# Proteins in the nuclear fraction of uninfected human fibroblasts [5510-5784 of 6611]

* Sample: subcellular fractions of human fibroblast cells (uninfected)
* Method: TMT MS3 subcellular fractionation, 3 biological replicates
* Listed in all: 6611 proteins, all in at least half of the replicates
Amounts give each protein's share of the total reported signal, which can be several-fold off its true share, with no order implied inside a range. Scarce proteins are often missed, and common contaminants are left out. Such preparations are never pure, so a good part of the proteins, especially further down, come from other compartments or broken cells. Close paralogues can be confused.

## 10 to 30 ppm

| gene name | accession | protein name | annotated in |
| --- | --- | --- | --- |
| ACD | Q96AP0 | Adrenocortical dysplasia protein homolog | nucleus and chromosome |
| ACTBL2 | Q562R1 | Beta-actin-like protein 2 | cytoplasm and cytoskeleton |
| ADAM19 | Q9H013 | Disintegrin and metalloproteinase domain-containing protein 19 | membrane |
| ADAT1 | Q9BUB4 | tRNA-specific adenosine deaminase 1 |  |
| ADO | Q96SZ5 | 2-aminoethanethiol dioxygenase |  |
| AGPAT2 | O15120 | 1-acyl-sn-glycerol-3-phosphate acyltransferase beta | endoplasmic reticulum |
| AK6 | Q9Y3D8 | Adenylate kinase isoenzyme 6 | cytoplasm and nucleus |
| AKT1S1 | Q96B36 | Proline-rich AKT1 substrate 1 | cytoplasm and cytosol |
| ALG13 | Q9NP73 | UDP-N-acetylglucosamine transferase subunit ALG13 | endoplasmic reticulum |
| AP3M2 | P53677 | AP-3 complex subunit mu-2 | Golgi and cytoplasmic vesicle membrane |
| AP5Z1 | O43299 | AP-5 complex subunit zeta-1 | cytoplasm and nucleus |
| APBA1 | Q02410 | Amyloid-beta A4 precursor protein-binding family A member 1 | cytoplasm and perinuclear region |
| ARAF | P10398 | Serine/threonine-protein kinase A-Raf |  |
| ARL6 | Q9H0F7 | ADP-ribosylation factor-like protein 6 | cell projection and cilium membrane |
| ARMH3 | Q5T2E6 | Armadillo-like helical domain-containing protein 3 | Golgi and cytoplasm |
| ARSK | Q6UWY0 | Arylsulfatase K | secreted and lysosome |
| ATG13 | O75143 | Autophagy-related protein 13 | cytoplasm and cytosol |
| ATP11A | P98196 | Phospholipid-transporting ATPase IH | cell membrane and early endosome |
| ATP5F1E | P56381 | ATP synthase F(1) complex subunit epsilon, mitochondrial | mitochondrion |
| BDH2 | Q9BUT1 | Dehydrogenase/reductase SDR family member 6 | cytoplasm |
| BLOC1S3 | Q6QNY0 | Biogenesis of lysosome-related organelles complex 1 subunit 3 | cytoplasm |
| BLZF1 | Q9H2G9 | Golgin-45 | Golgi and nucleus |
| BNIP2 | Q12982 | BCL2/adenovirus E1B 19 kDa protein-interacting protein 2 | cytoplasm and perinuclear region |
| BTBD2 | Q9BX70 | BTB/POZ domain-containing protein 2 | cytoplasm |
| BTD | P43251 | Biotinidase | secreted and extracellular space |
| C12orf57 | Q99622 | Protein C10 | cytoplasm |
| C3 | P01024 | Complement C3 | secreted and cell surface |
| C5orf22 | Q49AR2 | UPF0489 protein C5orf22 |  |
| C8orf33 | Q9H7E9 | UPF0488 protein C8orf33 |  |
| CA12 | O43570 | Carbonic anhydrase 12 | membrane and cell membrane |
| CALHM2 | Q9HA72 | Calcium homeostasis modulator protein 2 | cell membrane |
| CASP1 | P29466 | Caspase-1 | cytoplasm and cell membrane |
| CASP8 | Q14790 | Caspase-8 | cytoplasm and nucleus |
| CCDC14 | Q49A88 | Coiled-coil domain-containing protein 14 | cytoplasm and cytoskeleton |
| CD320 | Q9NPF0 | CD320 antigen | cell membrane |
| CDC42EP2 | O14613 | Cdc42 effector protein 2 | endomembrane system and cytoplasm |
| CDCA7 | Q9BWT1 | Cell division cycle-associated protein 7 | nucleus and cytoplasm |
| CDK16 | Q00536 | Cyclin-dependent kinase 16 | cytoplasm and cytoplasmic vesicle |
| CDKN2C | P42773 | Cyclin-dependent kinase 4 inhibitor C |  |
| CDT1 | Q9H211 | DNA replication factor Cdt1 | nucleus and chromosome |
| CENPS | Q8N2Z9 | Centromere protein S | nucleus and chromosome |
| CEP63 | Q96MT8 | Centrosomal protein of 63 kDa | cytoplasm and cytoskeleton |
| CEP85 | Q6P2H3 | Centrosomal protein of 85 kDa | cytoplasm and cytoskeleton |
| CETN3 | O15182 | Centrin-3 | cytoplasm and cytoskeleton |
| CHCHD5 | Q9BSY4 | Coiled-coil-helix-coiled-coil-helix domain-containing protein 5 | mitochondrion |
| CHCHD6 | Q9BRQ6 | MICOS complex subunit MIC25 | mitochondrion |
| CHML | P26374 | Rab proteins geranylgeranyltransferase component A 2 | cytoplasm and cytosol |
| CHMP3 | Q9Y3E7 | Charged multivesicular body protein 3 | cytoplasm and cytosol |
| CHPF | Q8IZ52 | Chondroitin sulfate synthase 2 | Golgi and cytoplasm |
| CLN5 | O75503 | Bis(monoacylglycero)phosphate synthase CLN5 | lysosome and membrane |
| CLNS1A | P54105 | Methylosome subunit pICln | cytoplasm and cytosol |
| CLUAP1 | Q96AJ1 | Clusterin-associated protein 1 | cell projection and cilium |
| CNNM3 | Q8NE01 | Metal transporter CNNM3 | cell membrane |
| CNTROB | Q8N137 | Centrobin | cytoplasm and cytoskeleton |
| COA1 | Q9GZY4 | Cytochrome c oxidase assembly factor 1 homolog | mitochondrion |
| COMMD6 | Q7Z4G1 | COMM domain-containing protein 6 | nucleus and cytoplasm |
| COQ3 | Q9NZJ6 | Ubiquinone biosynthesis O-methyltransferase, mitochondrial | mitochondrion |
| CRBN | Q96SW2 | Protein cereblon | cytoplasm and nucleus |
| CXXC5 | Q7LFL8 | CXXC-type zinc finger protein 5 | nucleus and cytoplasm |
| CYGB | Q8WWM9 | Cytoglobin | cytoplasm and nucleus |
| DCAF11 | Q8TEB1 | DDB1- and CUL4-associated factor 11 |  |
| DCAF15 | Q66K64 | DDB1- and CUL4-associated factor 15 |  |
| DDI2 | Q5TDH0 | Protein DDI1 homolog 2 | cytoplasm and cytosol |
| DDX60L | Q5H9U9 | Probable ATP-dependent RNA helicase DDX60-like |  |
| DGKZ | Q13574 | Diacylglycerol kinase zeta | nucleus and cytoplasm |
| DHDDS | Q86SQ9 | Dehydrodolichyl diphosphate synthase complex subunit DHDDS | endoplasmic reticulum |
| DMAC2 | Q9NW81 | Distal membrane-arm assembly complex protein 2 | mitochondrion |
| DNASE1L1 | P49184 | Deoxyribonuclease-1-like 1 | endoplasmic reticulum |
| DOCK6 | Q96HP0 | Dedicator of cytokinesis protein 6 | cytoplasm and perinuclear region |
| DPP8 | Q6V1X1 | Dipeptidyl peptidase 8 | cytoplasm |
| DVL3 | Q92997 | Segment polarity protein dishevelled homolog DVL-3 | cytoplasm |
| DYNLT1 | P63172 | Dynein light chain Tctex-type 1 | Golgi and cytoplasm |
| EFCAB14 | O75071 | EF-hand calcium-binding domain-containing protein 14 |  |
| EFHD1 | Q9BUP0 | EF-hand domain-containing protein D1 | mitochondrion |
| ERICH1 | Q86X53 | Glutamate-rich protein 1 |  |
| EXTL2 | Q9UBQ6 | Exostosin-like 2 | endoplasmic reticulum and secreted |
| F13A1 | P00488 | Coagulation factor XIII A chain | cytoplasm and secreted |
| FAM193B | Q96PV7 | Protein FAM193B | cytoplasm and nucleus |
| FAM234B | A2RU67 | Protein FAM234B | membrane and Golgi |
| FAM83G | A6ND36 | Protein FAM83G | cytoplasm and cytosol |
| FBXO7 | Q9Y3I1 | F-box only protein 7 | cytoplasm and nucleus |
| FBXO9 | Q9UK97 | F-box only protein 9 | cytoplasm |
| FDX2 | Q6P4F2 | Ferredoxin-2, mitochondrial | mitochondrion |
| FEZ2 | Q9UHY8 | Fasciculation and elongation protein zeta-2 |  |
| FNTB | P49356 | Protein farnesyltransferase subunit beta |  |
| FRMD8 | Q9BZ67 | FERM domain-containing protein 8 | cytoplasm and cytosol |
| GALNT3 | Q14435 | Polypeptide N-acetylgalactosaminyltransferase 3 | Golgi |
| GAS2L1 | Q99501 | GAS2-like protein 1 | cytoplasm and cytoskeleton |
| GET1 | O00258 | Guided entry of tail-anchored proteins factor 1 | endoplasmic reticulum |
| GIGYF1 | O75420 | GRB10-interacting GYF protein 1 |  |
| GINM1 | Q9NU53 | Glycoprotein integral membrane protein 1 | membrane |
| GLIPR2 | Q9H4G4 | Golgi-associated plant pathogenesis-related protein 1 | Golgi |
| GPR180 | Q86V85 | Integral membrane protein GPR180 | membrane |
| GPSM2 | P81274 | G-protein-signaling modulator 2 | cytoplasm and cell cortex |
| GSTCD | Q8NEC7 | Glutathione S-transferase C-terminal domain-containing protein | cytoplasm |
| GSTZ1 | O43708 | Maleylacetoacetate isomerase | cytoplasm |
| HAUS5 | O94927 | HAUS augmin-like complex subunit 5 | cytoplasm and cytoskeleton |
| HECTD4 | Q9Y4D8 | Probable E3 ubiquitin-protein ligase HECTD4 | membrane |
| HECW2 | Q9P2P5 | E3 ubiquitin-protein ligase HECW2 | cytoplasm and cytoskeleton |
| HERC6 | Q8IVU3 | Probable E3 ubiquitin-protein ligase HERC6 | cytoplasm and cytosol |
| HINT3 | Q9NQE9 | Adenosine 5'-monophosphoramidase HINT3 | cytoplasm and nucleus |
| HMGXB3 | Q12766 | HMG domain-containing protein 3 | nucleus |
| HYPK | Q9NX55 | Huntingtin-interacting protein K | nucleus and cytoplasm |
| ID1 | P41134 | DNA-binding protein inhibitor ID-1 | cytoplasm and nucleus |
| ID3 | Q02535 | DNA-binding protein inhibitor ID-3 | nucleus |
| IFT122 | Q9HBG6 | Intraflagellar transport protein 122 homolog | cell projection and cilium |
| IFT56 | A0AVF1 | Intraflagellar transport protein 56 | cell projection and cilium |
| KCMF1 | Q9P0J7 | E3 ubiquitin-protein ligase KCMF1 | cytoplasm and late endosome |
| KIAA0930 | Q6ICG6 | Uncharacterized protein KIAA0930 |  |
| KITLG | P21583 | Kit ligand | cell membrane and cytoplasm |
| KLC4 | Q9NSK0 | Kinesin light chain 4 | cytoplasm and cytoskeleton |
| KLF12 | Q9Y4X4 | Krueppel-like factor 12 | nucleus |
| KLF4 | O43474 | Krueppel-like factor 4 | nucleus and cytoplasm |
| KLHDC4 | Q8TBB5 | Kelch domain-containing protein 4 |  |
| KMT2E | Q8IZD2 | Inactive histone-lysine N-methyltransferase 2E | chromosome and cytoplasm |
| KXD1 | Q9BQD3 | KxDL motif-containing protein 1 | lysosome |
| LDAF1 | Q96B96 | Lipid droplet assembly factor 1 | endoplasmic reticulum and lipid droplet |
| LDLRAP1 | Q5SW96 | Low density lipoprotein receptor adapter protein 1 | cytoplasm |
| LGALS3BP | Q08380 | Galectin-3-binding protein | secreted and extracellular space |
| LPIN2 | Q92539 | Phosphatidate phosphatase LPIN2 | nucleus and cytoplasm |
| LRIG3 | Q6UXM1 | Leucine-rich repeats and immunoglobulin-like domains protein 3 | cell membrane and cytoplasmic vesicle membrane |
| LRRC14 | Q15048 | Leucine-rich repeat-containing protein 14 | cytoplasm |
| LTBP2 | Q14767 | Latent-transforming growth factor beta-binding protein 2 | secreted and extracellular space |
| LYPLA1 | O75608 | Acyl-protein thioesterase 1 | cytoplasm and cell membrane |
| LYSMD3 | Q7Z3D4 | LysM and putative peptidoglycan-binding domain-containing protein 3 | cell membrane and Golgi |
| LYST | Q99698 | Lysosomal-trafficking regulator | cytoplasm |
| MAD2L1 | Q13257 | Mitotic spindle assembly checkpoint protein MAD2A | nucleus and chromosome |
| MAGED4 | Q96JG8 | Melanoma-associated antigen D4 |  |
| MAN2A2 | P49641 | Alpha-mannosidase 2x | Golgi |
| MAP3K4 | Q9Y6R4 | Mitogen-activated protein kinase kinase kinase 4 | cytoplasm and perinuclear region |
| MAST4 | O15021 | Microtubule-associated serine/threonine-protein kinase 4 | cytoplasm |
| MAX | P61244 | Protein max | nucleus and cell projection |
| MBTPS1 | Q14703 | Membrane-bound transcription factor site-1 protease | endoplasmic reticulum and Golgi |
| MCL1 | Q07820 | Induced myeloid leukemia cell differentiation protein Mcl-1 | membrane and cytoplasm |
| METTL2A | Q96IZ6 | tRNA N(3)-cytidine methyltransferase METTL2A | cytoplasm |
| MICU3 | Q86XE3 | Calcium uptake protein 3, mitochondrial | mitochondrion |
| MIF4GD | A9UHW6 | MIF4G domain-containing protein | cytoplasm and nucleus |
| MIS18A | Q9NYP9 | Protein Mis18-alpha | nucleus and chromosome |
| MITD1 | Q8WV92 | MIT domain-containing protein 1 | late endosome membrane and midbody |
| MRPL34 | Q9BQ48 | Large ribosomal subunit protein bL34m | mitochondrion |
| MRPS24 | Q96EL2 | Small ribosomal subunit protein uS3m | mitochondrion |
| MRTFA | Q969V6 | Myocardin-related transcription factor A | cytoplasm and nucleus |
| MSL3 | Q8N5Y2 | MSL complex subunit 3 | nucleus |
| MTNAP1 | Q9BSJ5 | Mitochondrial nucleoid-associated protein 1 | mitochondrion |
| MUS81 | Q96NY9 | Structure-specific endonuclease subunit MUS81 | nucleus and nucleolus |
| MYADM | Q96S97 | Myeloid-associated differentiation marker | membrane |
| MYD88 | Q99836 | Myeloid differentiation primary response protein MyD88 | cytoplasm and nucleus |
| NAALADL2 | Q58DX5 | Inactive N-acetylated-alpha-linked acidic dipeptidase-like protein 2 | membrane |
| NACAD | O15069 | NAC-alpha domain-containing protein 1 | cytoplasm and nucleus |
| NACC2 | Q96BF6 | Nucleus accumbens-associated protein 2 | nucleus |
| NAGPA | Q9UK23 | N-acetylglucosamine-1-phosphodiester alpha-N-acetylglucosaminidase | Golgi |
| NAT14 | Q8WUY8 | Probable N-acetyltransferase 14 | membrane |
| NCKAP5L | Q9HCH0 | Nck-associated protein 5-like | cytoplasm and cytoskeleton |
| NCKIPSD | Q9NZQ3 | NCK-interacting protein with SH3 domain | nucleus |
| NLGN1 | Q8N2Q7 | Neuroligin-1 | cell membrane and postsynaptic density |
| NSUN6 | Q8TEA1 | tRNA (cytosine(72)-C(5))-methyltransferase NSUN6 | cytoplasm |
| NTMT1 | Q9BV86 | N-terminal Xaa-Pro-Lys N-methyltransferase 1 | nucleus |
| NUS1 | Q96E22 | Dehydrodolichyl diphosphate synthase complex subunit NUS1 | endoplasmic reticulum |
| OTULINL | Q9NUU6 | Inactive ubiquitin thioesterase OTULINL | cytoplasm and endoplasmic reticulum |
| PAFAH1B3 | Q15102 | Platelet-activating factor acetylhydrolase IB subunit alpha1 | cytoplasm |
| PAMR1 | Q6UXH9 | Inactive serine protease PAMR1 | secreted |
| PARVB | Q9HBI1 | Beta-parvin | cell junction and focal adhesion |
| PBLD | P30039 | Phenazine biosynthesis-like domain-containing protein |  |
| PCBD2 | Q9H0N5 | Pterin-4-alpha-carbinolamine dehydratase 2 |  |
| PDCD6 | O75340 | Programmed cell death protein 6 | endoplasmic reticulum and cytoplasmic vesicle |
| PDLIM2 | Q96JY6 | PDZ and LIM domain protein 2 | cytoplasm and nucleus |
| PDRG1 | Q9NUG6 | p53 and DNA damage-regulated protein 1 | cytoplasm |
| PDZD11 | Q5EBL8 | PDZ domain-containing protein 11 | secreted and cytoplasm |
| PEAR1 | Q5VY43 | Platelet endothelial aggregation receptor 1 | cell membrane and cell projection |
| PEX5 | P50542 | Peroxisomal targeting signal 1 receptor | cytoplasm and cytosol |
| PHACTR2 | O75167 | Phosphatase and actin regulator 2 | membrane |
| PIP4P2 | Q8N4L2 | Type 2 phosphatidylinositol 4,5-bisphosphate 4-phosphatase | late endosome membrane and lysosome |
| PITHD1 | Q9GZP4 | PITH domain-containing protein 1 | cytoplasm |
| PLCXD3 | Q63HM9 | PI-PLC X domain-containing protein 3 | cytoplasm |
| PLD1 | Q13393 | Phospholipase D1 | cytoplasm and perinuclear region |
| PLD2 | O14939 | Phospholipase D2 | cell membrane |
| PLEKHF1 | Q96S99 | Pleckstrin homology domain-containing family F member 1 | nucleus and cytoplasm |
| PLEKHM1 | Q9Y4G2 | Pleckstrin homology domain-containing family M member 1 | autolysosome membrane and endosome membrane |
| PLEKHM2 | Q8IWE5 | Pleckstrin homology domain-containing family M member 2 | cytoplasm and lysosome |
| PPP1R37 | O75864 | Protein phosphatase 1 regulatory subunit 37 |  |
| PPP4C | P60510 | Serine/threonine-protein phosphatase 4 catalytic subunit | cytoplasm and nucleus |
| PPP6R2 | O75170 | Serine/threonine-protein phosphatase 6 regulatory subunit 2 | cytoplasm |
| PRKAB2 | O43741 | 5'-AMP-activated protein kinase subunit beta-2 |  |
| PRKCB | P05771 | Protein kinase C beta type | cytoplasm and nucleus |
| PROCR | Q9UNN8 | Endothelial protein C receptor | membrane |
| PSEN1 | P49768 | Presenilin-1 | endoplasmic reticulum and Golgi |
| PSMG3 | Q9BT73 | Proteasome assembly chaperone 3 |  |
| PSPH | P78330 | Phosphoserine phosphatase | cytoplasm and cytosol |
| RAB3IL1 | Q8TBN0 | Guanine nucleotide exchange factor for Rab-3A |  |
| RABGAP1L | Q5R372 | Rab GTPase-activating protein 1-like | cytoplasmic vesicle and early endosome |
| RAD9A | Q99638 | Cell cycle checkpoint control protein RAD9A | nucleus |
| RANBP10 | Q6VN20 | Ran-binding protein 10 | cytoplasm and cytosol |
| RCAN1 | P53805 | Calcipressin-1 |  |
| RELL1 | Q8IUW5 | RELT-like protein 1 | cell membrane |
| RFT1 | Q96AA3 | Man(5)GlcNAc(2)-PP-dolichol translocation protein RFT1 | endoplasmic reticulum |
| RGS10 | O43665 | Regulator of G-protein signaling 10 | cytoplasm and cytosol |
| RGS20 | O76081 | Regulator of G-protein signaling 20 | membrane and nucleus |
| RHBDF2 | Q6PJF5 | Inactive rhomboid protein 2 | endoplasmic reticulum and cell membrane |
| RIOK3 | O14730 | Serine/threonine-protein kinase RIO3 | cytoplasm |
| RLIG1 | Q8N999 | RNA ligase 1 |  |
| RMND5A | Q9H871 | E3 ubiquitin-protein transferase RMND5A | nucleus and nucleoplasm |
| RNF115 | Q9Y4L5 | E3 ubiquitin-protein ligase RNF115 | cytoplasm and nucleus |
| RNF121 | Q9H920 | E3 ubiquitin ligase RNF121 | endoplasmic reticulum |
| RNF13 | O43567 | E3 ubiquitin-protein ligase RNF13 | endoplasmic reticulum and late endosome membrane |
| RNF149 | Q8NC42 | E3 ubiquitin-protein ligase RNF149 | membrane |
| RNF34 | Q969K3 | E3 ubiquitin-protein ligase RNF34 | cell membrane and endomembrane system |
| ROR1 | Q01973 | Inactive tyrosine-protein kinase transmembrane receptor ROR1 | membrane and cell projection |
| RPL36AL | Q969Q0 | Ribosomal protein eL42-like | cytoplasm |
| RPS6KC1 | Q96S38 | Ribosomal protein S6 kinase delta-1 | cytoplasm and membrane |
| SCLT1 | Q96NL6 | Sodium channel and clathrin linker 1 | cytoplasm and cytoskeleton |
| SCLY | Q96I15 | Selenocysteine lyase | cytoplasm and cytosol |
| SELENOF | O60613 | Selenoprotein F | endoplasmic reticulum |
| SELENON | Q9NZV5 | Selenoprotein N | endoplasmic reticulum |
| SEMA3D | O95025 | Semaphorin-3D | secreted |
| SERINC1 | Q9NRX5 | Serine incorporator 1 | endoplasmic reticulum |
| SERINC3 | Q13530 | Serine incorporator 3 | cell membrane and Golgi |
| SESTD1 | Q86VW0 | SEC14 domain and spectrin repeat-containing protein 1 |  |
| SETD7 | Q8WTS6 | Histone-lysine N-methyltransferase SETD7 | nucleus and chromosome |
| SIDT2 | Q8NBJ9 | SID1 transmembrane family member 2 | lysosome and cell membrane |
| SKA2 | Q8WVK7 | Spindle and kinetochore-associated protein 2 | cytoplasm and cytoskeleton |
| SLC17A5 | Q9NRA2 | Sialin | basolateral cell membrane and cytoplasmic vesicle |
| SLC25A32 | Q9H2D1 | Solute carrier family 25 member 32 | mitochondrion |
| SLC6A6 | P31641 | Sodium- and chloride-dependent taurine transporter | cell membrane |
| SLC7A11 | Q9UPY5 | Cystine/glutamate transporter | cell membrane and cell projection |
| SMAD5 | Q99717 | Mothers against decapentaplegic homolog 5 | cytoplasm and nucleus |
| SMYD3 | Q9H7B4 | Histone-lysine N-methyltransferase SMYD3 | cytoplasm and nucleus |
| SNCA | P37840 | Alpha-synuclein | cytoplasm and membrane |
| SPG11 | Q96JI7 | Spatacsin | cytoplasm and cytosol |
| SPRYD3 | Q8NCJ5 | SPRY domain-containing protein 3 |  |
| SSU72 | Q9NP77 | RNA polymerase II subunit A C-terminal domain phosphatase SSU72 | nucleus and cytoplasm |
| STAMBP | O95630 | STAM-binding protein | nucleus and membrane |
| STARD3 | Q14849 | StAR-related lipid transfer protein 3 | late endosome membrane |
| STK17A | Q9UEE5 | Serine/threonine-protein kinase 17A | nucleus |
| STK17B | O94768 | Serine/threonine-protein kinase 17B | nucleus and cell membrane |
| TAF3 | Q5VWG9 | Transcription initiation factor TFIID subunit 3 | nucleus |
| TAPBPL | Q9BX59 | Tapasin-related protein | cell membrane and endoplasmic reticulum |
| TASP1 | Q9H6P5 | Threonine aspartase 1 |  |
| TBC1D17 | Q9HA65 | TBC1 domain family member 17 | cytoplasmic vesicle and autophagosome |
| TBPL2 | Q6SJ96 | TATA box-binding protein-like 2 | cytoplasm and nucleus |
| TCTN3 | Q6NUS6 | Tectonic-3 | membrane |
| TENT5A | Q96IP4 | Terminal nucleotidyltransferase 5A | cytoplasm |
| TFE3 | P19532 | Transcription factor E3 | cytoplasm and cytosol |
| TLR9 | Q9NR96 | Toll-like receptor 9 | endoplasmic reticulum and early endosome membrane |
| TMEM168 | Q9H0V1 | Transmembrane protein 168 | nucleus |
| TMEM181 | Q9P2C4 | Transmembrane protein 181 | membrane |
| TMTC1 | Q8IUR5 | Protein O-mannosyl-transferase TMTC1 | membrane and endoplasmic reticulum |
| TNFRSF1A | P19438 | Tumor necrosis factor receptor superfamily member 1A | cell membrane and Golgi |
| TRMT10A | Q8TBZ6 | tRNA methyltransferase 10 homolog A | nucleus and nucleolus |
| TRMT61B | Q9BVS5 | tRNA (adenine(58)-N(1))-methyltransferase, mitochondrial | mitochondrion |
| TRNAU1AP | Q9NX07 | tRNA selenocysteine 1-associated protein 1 | nucleus and cytoplasm |
| TRPC4 | Q9UBN4 | Short transient receptor potential channel 4 | cell membrane |
| TTC39C | Q8N584 | Tetratricopeptide repeat protein 39C |  |
| TUFT1 | Q9NNX1 | Tuftelin | secreted |
| UBE2A | P49459 | Ubiquitin-conjugating enzyme E2 A | late endosome and lysosome |
| UBE2D3 | P61077 | Ubiquitin-conjugating enzyme E2 D3 | cell membrane and endosome membrane |
| UBE2E1 | P51965 | Ubiquitin-conjugating enzyme E2 E1 | nucleus |
| UBE2T | Q9NPD8 | Ubiquitin-conjugating enzyme E2 T | nucleus |
| UBE2V2 | Q15819 | Ubiquitin-conjugating enzyme E2 variant 2 |  |
| UQCC3 | Q6UW78 | Ubiquinol-cytochrome-c reductase complex assembly factor 3 | mitochondrion |
| UST | Q9Y2C2 | Uronyl 2-sulfotransferase | Golgi |
| VANGL1 | Q8TAA9 | Vang-like protein 1 | cell membrane |
| VKORC1 | Q9BQB6 | Vitamin K epoxide reductase complex subunit 1 | endoplasmic reticulum |
| VMP1 | Q96GC9 | Vacuole membrane protein 1 | endoplasmic reticulum and cell membrane |
| VPS37C | A5D8V6 | Vacuolar protein sorting-associated protein 37C | late endosome membrane |
| WASF1 | Q92558 | Actin-binding protein WASF1 | cytoplasm and cytoskeleton |
| WDR13 | Q9H1Z4 | WD repeat-containing protein 13 | nucleus |
| WDR83 | Q9BRX9 | WD repeat domain-containing protein 83 | cytoplasm and lysosome |
| WWP1 | Q9H0M0 | NEDD4-like E3 ubiquitin-protein ligase WWP1 | cytoplasm and cell membrane |
| XPO6 | Q96QU8 | Exportin-6 | nucleus and cytoplasm |
| YIF1B | Q5BJH7 | Protein YIF1B | endoplasmic reticulum and Golgi |
| ZFAND1 | Q8TCF1 | AN1-type zinc finger protein 1 | cytoplasm and stress granule |
| ZFHX4 | Q86UP3 | Zinc finger homeobox protein 4 | nucleus |
| ZFP36L2 | P47974 | mRNA decay activator protein ZFP36L2 | nucleus and cytoplasm |
| ZNF316 | A6NFI3 | Zinc finger protein 316 | nucleus |
| ZNRD2 | O60232 | Protein ZNRD2 | cytoplasm |